Mus musculus Integrin alpha-9 (Itga9)

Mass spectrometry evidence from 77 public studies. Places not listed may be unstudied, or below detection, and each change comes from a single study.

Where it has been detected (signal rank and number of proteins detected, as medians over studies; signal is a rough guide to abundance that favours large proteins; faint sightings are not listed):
- liver endothelial cells | #620 of 4100 (1 study)
- thoracic aorta | #1400 of 7900 (1 study)
- kidney glomerulus | #1500 of 8800 (1 study)
- liver sinusoidal endothelial cells | #1300 of 6500 (1 study)
- intestinal smooth muscle | #530 of 960 (1 study)
- cardiac outflow tract | #1700 of 6200 (1 study)
- superior mesenteric artery | #1100 of 2400 (1 study)
- podocytes | #2200 of 7400 (1 study)
- glomerulus | #1800 of 5000 (2 studies, 850 to 2700)
- splenic red pulp macrophages | #2100 of 6400 (1 study)
- aorta | #1900 of 4400 (3 studies, 1600 to 2100)
- cardiomyocytes | #2100 of 5500 (1 study)
- NIH-3T3 cells | #2500 of 6800 (1 study)
- glomeruli | #3000 of 9700 (1 study)
- tendon | #1700 of 3000 (2 studies, 820 to 2500)
- glomerular endothelial cells | #2000 of 4000 (1 study)
- ovary | #2900 of 6900 (2 studies, 2500 to 3300)
- jejunum | #3200 of 7600 (2 studies, 3100 to 3300)
- mesangial cells | #2200 of 3500 (1 study)
- small intestine | #3100 of 6900 (1 study)
- lung | #3400 of 7900 (7 studies, 1900 to 4700)
- lung tumor | #3000 of 5500 (1 study)
- spleen | #3500 of 7500 (9 studies, middle half 3400 to 3700)
- colon | #3800 of 8800 (3 studies, 3400 to 3800)
- kidney | #3500 of 6800 (5 studies, 3200 to 5500)
- alveolar type 2 cells | #2600 of 3700 (1 study)
- heart | #3100 of 5100 (6 studies, 1000 to 4300)
- stomach | #3900 of 7700 (3 studies, 3500 to 4000)
- liver-recruited macrophages | #3000 of 4600 (1 study)
- right ventricle | #3200 of 5100 (1 study)
- intestine | #3900 of 7600 (3 studies, 1800 to 5100)
- right atrium | #3400 of 5500 (1 study)
- left ventricle | #3200 of 4900 (1 study)
- left atrium | #3400 of 5500 (1 study)
- liver | #4000 of 6900 (20 studies, middle half 2900 to 4400)
- J774A.1 cells | #3800 of 5900 (1 study)
- microglia | #3800 of 6000 (2 studies, 3600 to 4100)
- CD8+ T cells | #4100 of 6700 (1 study)
- large intestine | #4500 of 7300 (1 study)
- subcutaneous adipose tissue | #5300 of 8700 (1 study)
- spinal cord stem cell cultures | #5100 of 7700 (1 study)
- visceral adipose tissue | #5500 of 8700 (1 study)
- brain | #7300 of 11000 (1 study)

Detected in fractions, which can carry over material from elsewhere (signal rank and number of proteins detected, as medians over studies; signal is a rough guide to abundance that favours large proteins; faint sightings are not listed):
- embryonic stem cells, cell surface | #250 of 1000 (1 study)
- lung, extracellular vesicles | #520 of 2600 (1 study)

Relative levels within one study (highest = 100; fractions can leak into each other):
- liver 100, kidney 69, brain 31

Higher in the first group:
- mouse embryonic fibroblasts and early iPSC colonies during reprogramming with Yamanaka factors | CYLD-deficient vs wild-type, day 3 of reprogramming | 1.5-fold (n=3)
- mouse embryonic fibroblasts and early iPSC colonies during reprogramming with Yamanaka factors | CYLD-deficient vs wild-type, day 4 of reprogramming | 2.4-fold (n=3)
- mouse embryonic fibroblasts and early iPSC colonies during reprogramming with Yamanaka factors | day 3 vs day 0 of reprogramming, CYLD-deficient | 2.4-fold (n=3)
- kidney of adult male C57BL/6 mice | sepsis-associated acute kidney injury vs sepsis without kidney injury, both 24 h after LPS | 1.9-fold (n=6)
- liver of mice | advanced NASH (fibrotic) vs normal | 1.6-fold (n=8)
- cultured primary mouse mast cells | IgE and IL-4 vs untreated | 2.2-fold (n=4)

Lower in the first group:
- activated OT-1 CD8 T cells expanded in culture from mouse lymph nodes, fixed and sorted by cell cycle phase | G2 and M phase vs late G1 phase | 1.8-fold (n=3)
- kidney of C57BL/6J mice | 4 weeks vs 1 week of age | 2.6-fold (n=10)
- livers of adult female mice after 24 h fasting | hepatocyte Tsc1 knockout with RagA GTP vs wild type | 1.7-fold (n=4)
- cultured primary mouse mast cells | IgE and IL-33 vs untreated | 2.2-fold (n=4)
- allograft tumors of mouse melanoma cells grown in C57BL/6 mice | Ndufs4 knockout vs non-targeting control | 2.6-fold (n=4)
- CD11b-positive microglia isolated from cerebrum of mice | APP NL-G-F knock-in vs wild type, 12 months old | 2.7-fold (n=3)
- oocyte-like cells (mini-oocytes) induced in culture from mouse embryonic stem cells vs fully grown oocytes collected from ovaries of mice | 4F mini-oocytes (day 21) vs in vivo fully grown oocytes | quantified only in In vivo oocytes (n=3)
- superior mesenteric artery of 14-week-old mice | smooth muscle-specific LRP1 knockout vs wild type | 1.7-fold (n=4)

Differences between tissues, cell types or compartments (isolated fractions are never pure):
- Mus musculus | kidney vs brain | 2.2-fold higher (n=2)
- Mus musculus | liver vs brain | 3.2-fold higher (n=2)
- Mus musculus nuclear extract | lung vs liver, ZT7 | 2.3-fold higher (n=3)
- Mus musculus | podocytes vs endothelial cells | quantified only in endothelial (n=5)